PP_3236 Lipoprotein OprI, Pseudomonas putida

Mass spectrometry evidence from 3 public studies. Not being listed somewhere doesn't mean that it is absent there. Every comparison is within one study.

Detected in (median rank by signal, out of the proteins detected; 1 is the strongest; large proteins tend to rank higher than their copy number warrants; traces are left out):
  cultured cells; no. 1900 of 3700 (1 study)

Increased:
  engineered Pseudomonas putida KT2440 strain grown in M9 minimal medium | p-coumarate added to D-alanine and L-malate vs D-alanine and L-malate alone | 3× (n=3)
  Pseudomonas putida KT2440 engineered strain 2595 | 24 h vs 8 h in tubes | 3.8× (n=3)
  Pseudomonas putida KT2440 engineered strain 2595 | 48 h vs 8 h in tubes | 4.1× (n=3)